== Protein abundance in human hTERT-RPE-1 cells arrested in G1 with palbociclib (rows 1–548 of 7130) ==

hTERT-RPE-1 is a non-transformed human retinal pigment epithelial cell line immortalised with telomerase. These cells were held for 24 hours in palbociclib, an inhibitor of CDK4 and CDK6 that blocks retinoblastoma protein phosphorylation and arrests cells in late G1. They were collected at the moment of release, before re-entry into the cycle, and whole-cell lysates were measured with TMTpro isobaric tags after high-pH fractionation.

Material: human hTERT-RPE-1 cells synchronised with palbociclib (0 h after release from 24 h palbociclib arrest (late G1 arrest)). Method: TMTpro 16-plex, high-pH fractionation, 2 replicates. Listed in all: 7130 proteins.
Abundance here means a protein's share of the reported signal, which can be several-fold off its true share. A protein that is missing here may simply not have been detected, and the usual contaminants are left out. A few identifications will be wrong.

1. VIM	12000 ppm
2. MYH9	9100 ppm
3. AHNAK	8800 ppm
4. FLNA	5800 ppm
5. PLEC	4900 ppm
6. DYNC1H1	4700 ppm
7. PKM	4500 ppm
8. SPTAN1	4100 ppm
9. ENO1	4000 ppm
10. GAPDH	3900 ppm
11. TLN1	3400 ppm
12. RRBP1	3300 ppm
13. ACTN4	3200 ppm
14. VCL	3100 ppm
15. HSPA8	2900 ppm
16. FLNB	2900 ppm
17. DST	2900 ppm
18. MYOF	2800 ppm
19. MACF1	2700 ppm
20. SPTBN1	2700 ppm
21. HSPD1	2700 ppm
22. EEF2	2700 ppm
23. PRKDC	2500 ppm
24. HSP90B1	2500 ppm
25. AHNAK2	2400 ppm
26. HSPA5	2400 ppm
27. IQGAP1	2400 ppm
28. ANXA2	2300 ppm
29. LMNA	2100 ppm
30. CLTC	2100 ppm
31. LGALS1	2000 ppm
32. MAP4	1900 ppm
33. EEF1A1	1900 ppm
34. FASN	1900 ppm
35. MAP1B	1800 ppm
36. NCL	1700 ppm
37. LMO7	1700 ppm
38. TAGLN2	1700 ppm
39. MSN	1700 ppm
40. NPM1	1600 ppm
41. VCP	1600 ppm
42. TGM2	1600 ppm
43. ACTN1	1500 ppm
44. GCN1	1500 ppm
45. TPI1	1400 ppm
46. LRP1	1300 ppm
47. LRPPRC	1300 ppm
48. KTN1	1300 ppm
49. PPIA	1300 ppm
50. PLS3	1300 ppm
51. HNRNPC	1300 ppm
52. ACLY	1300 ppm
53. CALR	1300 ppm
54. ATP5F1A	1300 ppm
55. P4HB	1200 ppm
56. IPO5	1200 ppm
57. PDIA3	1200 ppm
58. ITGB1	1200 ppm
59. FN1	1200 ppm
60. HNRNPU	1200 ppm
61. MVP	1200 ppm
62. CFL1	1200 ppm
63. TKT	1200 ppm
64. ANXA1	1200 ppm
65. ANXA6	1200 ppm
66. UBA1	1200 ppm
67. CCT5	1200 ppm
68. AKAP12	1200 ppm
69. ALDOA	1100 ppm
70. EPRS1	1100 ppm
71. LDHA	1100 ppm
72. HSPA9	1100 ppm
73. DSP	1100 ppm
74. HDLBP	1100 ppm
75. GOLGB1	1100 ppm
76. KPNB1	1100 ppm
77. EEA1	1100 ppm
78. MYH10	1100 ppm
79. YWHAZ	1100 ppm
80. SNRNP200	1100 ppm
81. CKAP5	1100 ppm
82. UBR4	1000 ppm
83. CCT7	1000 ppm
84. EIF3A	1000 ppm
85. CAP1	1000 ppm
86. TPR	1000 ppm
87. FSCN1	1000 ppm
88. ANXA5	1000 ppm
89. HSPH1	1000 ppm
90. EZR	1000 ppm
91. XRCC6	990 ppm
92. HSP90AA1	990 ppm
93. RPS2	980 ppm
94. CCT2	980 ppm
95. RPL4	980 ppm
96. PRPF8	980 ppm
97. UTRN	970 ppm
98. CCT3	970 ppm
99. CCT8	970 ppm
100. PFN1	970 ppm
101. COPA	970 ppm
102. HSPA4	960 ppm
103. STIP1	950 ppm
104. EIF4G1	940 ppm
105. WDR1	930 ppm
106. HNRNPM	920 ppm
107. DHX9	920 ppm
108. MTHFD1	920 ppm
109. CALU	910 ppm
110. ATP2A2	910 ppm
111. CORO1C	900 ppm
112. HUWE1	900 ppm
113. LDHB	900 ppm
114. NUMA1	900 ppm
115. CKAP4	890 ppm
116. PSMD2	890 ppm
117. GOLGA4	890 ppm
118. UGDH	880 ppm
119. HYOU1	880 ppm
120. KIF5B	880 ppm
121. HNRNPK	870 ppm
122. CANX	870 ppm
123. UCHL1	870 ppm
124. RPL11	870 ppm
125. IGF2R	870 ppm
126. YWHAE	860 ppm
127. PGK1	850 ppm
128. HK1	850 ppm
129. PDCD6IP	840 ppm
130. HSP90AB1	840 ppm
131. RACK1	830 ppm
132. XRCC5	820 ppm
133. H4C1	820 ppm
134. SMC2	820 ppm
135. COPB1	820 ppm
136. CTNNA1	810 ppm
137. ALCAM	810 ppm
138. CALM3	810 ppm
139. TARS1	800 ppm
140. TCP1	800 ppm
141. PDIA4	790 ppm
142. H2BC12L	780 ppm
143. CAPN2	780 ppm
144. CEP170	780 ppm
145. COPB2	770 ppm
146. RANBP2	770 ppm
147. SSB	770 ppm
148. GART	770 ppm
149. UACA	760 ppm
150. ECPAS	760 ppm
151. ACTC1	760 ppm
152. FBN1	750 ppm
153. NT5E	740 ppm
154. RPS3A	730 ppm
155. MYO1C	730 ppm
156. HNRNPA2B1	730 ppm
157. ENSEMBL:ENSBTAP00000024146 (Bos taurus) similar to alpha-2-macroglobulin isoform 1	730 ppm
158. FLII	720 ppm
159. MATR3	720 ppm
160. IARS1	720 ppm
161. TXN	720 ppm
162. RTN4	720 ppm
163. SYNCRIP	710 ppm
164. THBS1	710 ppm
165. CLIP1	710 ppm
166. CLIC1	710 ppm
167. AARS1	710 ppm
168. DDX3X	710 ppm
169. CCT4	710 ppm
170. TAGLN	710 ppm
171. MYLK	710 ppm
172. CCT6A	700 ppm
173. RPS4X	700 ppm
174. GSTP1	700 ppm
175. KRT8	700 ppm
176. RPL17	700 ppm
177. PSAP	690 ppm
178. HSPB1	690 ppm
179. RPL3	690 ppm
180. LARS1	690 ppm
181. SND1	680 ppm
182. PRRC2C	680 ppm
183. NAP1L1	680 ppm
184. DPYSL2	680 ppm
185. CALD1	680 ppm
186. PPIB	680 ppm
187. STMN1	680 ppm
188. SF3B1	670 ppm
189. DCTN1	670 ppm
190. EEF1D	670 ppm
191. PYGB	670 ppm
192. ATP5F1B	670 ppm
193. HNRNPA1	670 ppm
194. USP9X	670 ppm
195. CLIC4	670 ppm
196. VDAC2	670 ppm
197. HECTD1	660 ppm
198. GBF1	660 ppm
199. CNN3	660 ppm
200. SYNE1	660 ppm
201. EEF1G	650 ppm
202. NPEPPS	650 ppm
203. NAA15	650 ppm
204. RARS1	650 ppm
205. SERBP1	650 ppm
206. PSMD1	650 ppm
207. CSE1L	640 ppm
208. TXNRD1	640 ppm
209. FHL2	640 ppm
210. RPL7	630 ppm
211. PARP1	630 ppm
212. YARS1	630 ppm
213. PFKP	620 ppm
214. CAND1	620 ppm
215. GTF2I	620 ppm
216. SACS	620 ppm
217. EIF4A1	620 ppm
218. CAST	620 ppm
219. RPS3	620 ppm
220. SEPTIN9	620 ppm
221. DDX21	610 ppm
222. COPG1	610 ppm
223. UPF1	610 ppm
224. PSMC3	610 ppm
225. ATIC	610 ppm
226. IMMT	600 ppm
227. EHD1	600 ppm
228. PGD	600 ppm
229. CAD	600 ppm
230. RPL23	600 ppm
231. GPI	600 ppm
232. RAI14	600 ppm
233. DDX1	600 ppm
234. SMC3	600 ppm
235. TCOF1	600 ppm
236. TOP1	590 ppm
237. AHCY	590 ppm
238. NONO	590 ppm
239. TUBB	590 ppm
240. TALDO1	590 ppm
241. ILF3	590 ppm
242. XPO1	590 ppm
243. AKAP9	590 ppm
244. GANAB	590 ppm
245. CTSD	590 ppm
246. RPL28	580 ppm
247. UBA6	580 ppm
248. DYSF	580 ppm
249. KRT18	580 ppm
250. LMNB1	580 ppm
251. SEC31A	580 ppm
252. RPSA	580 ppm
253. CD44	580 ppm
254. SF3B2	580 ppm
255. EIF5B	580 ppm
256. RPL23A	580 ppm
257. MYO6	570 ppm
258. PDLIM5	570 ppm
259. RPN1	570 ppm
260. NOLC1	570 ppm
261. HADHA	570 ppm
262. YWHAQ	570 ppm
263. AP3D1	570 ppm
264. PARP4	570 ppm
265. TJP1	570 ppm
266. GOT2	560 ppm
267. ACTR2	560 ppm
268. DNAJC13	560 ppm
269. EIF4G2	560 ppm
270. SMC1A	560 ppm
271. VARS1	560 ppm
272. TRIO	560 ppm
273. ACACA	560 ppm
274. CSDE1	560 ppm
275. PPP1R12A	560 ppm
276. ESYT1	550 ppm
277. PDCD11	550 ppm
278. TRIM28	550 ppm
279. TP53BP1	550 ppm
280. HSPA1B	550 ppm
281. NUDC	550 ppm
282. SLK	550 ppm
283. MYBBP1A	550 ppm
284. EFTUD2	550 ppm
285. PRDX1	550 ppm
286. MDH2	550 ppm
287. SFPQ	550 ppm
288. MAP1A	540 ppm
289. NIBAN2	540 ppm
290. TPP2	540 ppm
291. USO1	540 ppm
292. VDAC1	540 ppm
293. TOP2B	540 ppm
294. PLOD2	540 ppm
295. DDX5	540 ppm
296. GOLGA3	540 ppm
297. IPO7	540 ppm
298. SUPT16H	530 ppm
299. TRIP11	530 ppm
300. DBN1	530 ppm
301. ALDH18A1	530 ppm
302. NNT	530 ppm
303. NCKAP1	530 ppm
304. RAD50	530 ppm
305. G6PD	530 ppm
306. QARS1	530 ppm
307. GDI2	530 ppm
308. MYO18A	530 ppm
309. ASPH	530 ppm
310. DHX30	520 ppm
311. GARS1	520 ppm
312. DIAPH1	520 ppm
313. EPHA2	520 ppm
314. RPL24	520 ppm
315. DDB1	520 ppm
316. PDIA6	520 ppm
317. NEXN	520 ppm
318. EPB41L2	520 ppm
319. KHSRP	520 ppm
320. ITGAV	520 ppm
321. SERPINH1	520 ppm
322. TNKS1BP1	520 ppm
323. HERC4	520 ppm
324. ATP1A1	520 ppm
325. MYL6	510 ppm
326. UAP1	510 ppm
327. YBX1	510 ppm
328. SMC4	510 ppm
329. LTA4H	510 ppm
330. PSMC1	510 ppm
331. PLIN3	510 ppm
332. AP3B1	510 ppm
333. RPS19	510 ppm
334. PPA1	510 ppm
335. IMPDH2	510 ppm
336. CTNND1	500 ppm
337. PSME1	500 ppm
338. UGGT1	500 ppm
339. CNN2	500 ppm
340. GLG1	500 ppm
341. DDX46	500 ppm
342. G3BP1	500 ppm
343. SEPTIN2	500 ppm
344. SKP1	500 ppm
345. RPL9	500 ppm
346. ABCE1	500 ppm
347. PA2G4	500 ppm
348. EHD2	500 ppm
349. RPS5	500 ppm
350. ACTR3	500 ppm
351. VPS35	490 ppm
352. NCEH1	490 ppm
353. EIF3C	490 ppm
354. PITRM1	490 ppm
355. KARS1	490 ppm
356. NUP205	490 ppm
357. TUFM	490 ppm
358. GMPS	490 ppm
359. UBAP2L	490 ppm
360. ITGA3	490 ppm
361. PPP2R1A	490 ppm
362. CNOT1	490 ppm
363. PALLD	480 ppm
364. ECE1	480 ppm
365. MTREX	480 ppm
366. ARHGAP18	480 ppm
367. USP5	480 ppm
368. RRP12	480 ppm
369. HNRNPR	480 ppm
370. OAT	480 ppm
371. LRRC59	480 ppm
372. RPS18	480 ppm
373. DNM1L	480 ppm
374. VPS13C	480 ppm
375. PSMC2	480 ppm
376. OLA1	470 ppm
377. AP2B1	470 ppm
378. CSPG4	470 ppm
379. ATL3	470 ppm
380. RDX	470 ppm
381. RANGAP1	470 ppm
382. HNRNPH1	470 ppm
383. RPL5	470 ppm
384. ASCC3	470 ppm
385. MYO5A	470 ppm
386. MARS1	460 ppm
387. RPS12	460 ppm
388. CAPN1	460 ppm
389. BASP1	460 ppm
390. ARCN1	460 ppm
391. RPS7	460 ppm
392. RPLP2	460 ppm
393. ROCK2	460 ppm
394. ARHGAP29	460 ppm
395. EEF1B2	460 ppm
396. MYL12A	460 ppm
397. AP2A1	450 ppm
398. HDGF	450 ppm
399. RNH1	450 ppm
400. HNRNPL	450 ppm
401. PSMA6	450 ppm
402. DYNC1I2	450 ppm
403. FH	450 ppm
404. EIF3B	450 ppm
405. PGAM1	450 ppm
406. ACO2	450 ppm
407. ATP5PD	450 ppm
408. SMCHD1	450 ppm
409. USP14	450 ppm
410. LARP1	450 ppm
411. DHX15	450 ppm
412. PSMD11	450 ppm
413. RPL7A	450 ppm
414. GFPT1	450 ppm
415. DNAJA1	450 ppm
416. THRAP3	450 ppm
417. SRRM2	450 ppm
418. RPL21	440 ppm
419. ACIN1	440 ppm
420. RPL19	440 ppm
421. RNF213	440 ppm
422. MYO1B	440 ppm
423. SET	440 ppm
424. ADAR	440 ppm
425. HMGB1	440 ppm
426. YWHAH	440 ppm
427. SF3B3	440 ppm
428. SRRT	440 ppm
429. PSMC4	440 ppm
430. CAVIN1	440 ppm
431. DAB2	440 ppm
432. GEMIN5	440 ppm
433. UNC45A	440 ppm
434. RECQL	440 ppm
435. TPT1	430 ppm
436. DPYSL3	430 ppm
437. NCAPD2	430 ppm
438. GOT1	430 ppm
439. TFRC	430 ppm
440. SPAG9	430 ppm
441. DSTN	430 ppm
442. NUP93	430 ppm
443. PSMD13	430 ppm
444. FARSB	430 ppm
445. ERBIN	420 ppm
446. HEATR1	420 ppm
447. DDX17	420 ppm
448. CUL4B	420 ppm
449. ITGA5	420 ppm
450. TNS3	420 ppm
451. TMOD3	420 ppm
452. IDH1	420 ppm
453. ARPC2	420 ppm
454. MDN1	420 ppm
455. RPS15A	420 ppm
456. CCAR2	420 ppm
457. IQGAP3	420 ppm
458. DOCK7	420 ppm
459. PGM1	420 ppm
460. RPL10A	420 ppm
461. NPLOC4	410 ppm
462. PRDX3	410 ppm
463. ACO1	410 ppm
464. SEPTIN7	410 ppm
465. PHB2	410 ppm
466. RPS11	410 ppm
467. INF2	410 ppm
468. DDX42	410 ppm
469. BCAP31	410 ppm
470. CTTN	410 ppm
471. SEC24C	410 ppm
472. EGFR	410 ppm
473. RRM1	410 ppm
474. LASP1	410 ppm
475. DCTN2	410 ppm
476. PAICS	410 ppm
477. NSUN2	410 ppm
478. SEC23IP	410 ppm
479. NSF	410 ppm
480. DNMT1	400 ppm
481. ROCK1	400 ppm
482. EIF2A	400 ppm
483. CBR1	400 ppm
484. BZW1	400 ppm
485. LAMC1	400 ppm
486. PPM1G	400 ppm
487. MSH6	400 ppm
488. EIF5A	400 ppm
489. BAZ1B	400 ppm
490. RPS10	400 ppm
491. MDH1	400 ppm
492. RUVBL2	400 ppm
493. LAMB1	400 ppm
494. IDE	400 ppm
495. BIRC6	390 ppm
496. FAM114A1	390 ppm
497. PRPF40A	390 ppm
498. EIF3L	390 ppm
499. GBE1	390 ppm
500. TRAP1	390 ppm
501. PRDX6	390 ppm
502. DHX29	390 ppm
503. AP1M1	390 ppm
504. LIMA1	390 ppm
505. OGDH	390 ppm
506. FAM120A	390 ppm
507. SHMT2	390 ppm
508. ETF1	390 ppm
509. STAT1	390 ppm
510. ACADVL	390 ppm
511. MIA3	390 ppm
512. RPL12	390 ppm
513. USP7	390 ppm
514. RPL6	390 ppm
515. RPL18	390 ppm
516. FRYL	380 ppm
517. PCNA	380 ppm
518. MTDH	380 ppm
519. DNAJA2	380 ppm
520. NAMPT	380 ppm
521. HSD17B4	380 ppm
522. VASP	380 ppm
523. SARS1	380 ppm
524. UGP2	380 ppm
525. C1QBP	380 ppm
526. SEMA7A	380 ppm
527. SRP72	380 ppm
528. PSMD3	380 ppm
529. RTCB	380 ppm
530. CARS1	380 ppm
531. GTPBP4	380 ppm
532. MCM4	380 ppm
533. SRP54	380 ppm
534. HNRNPUL2	380 ppm
535. UTP20	380 ppm
536. PLCB3	380 ppm
537. LIMCH1	370 ppm
538. PHB1	370 ppm
539. PREP	370 ppm
540. SYAP1	370 ppm
541. HCFC1	370 ppm
542. PSMC6	370 ppm
543. RPL10	370 ppm
544. PTPN11	370 ppm
545. MKI67	370 ppm
546. PEBP1	370 ppm
547. RPS9	370 ppm
548. RTRAF	370 ppm

Cytoskeletal and adhesion proteins lead the list, including vimentin, non-muscle myosin-9, AHNAK, filamins, plectin, talin and vinculin, which suits a flat, mesenchymal-like adherent cell. Glycolytic enzymes such as pyruvate kinase, enolase and GAPDH, along with the chaperones HSPA8, HSPD1 and BiP, are also near the top.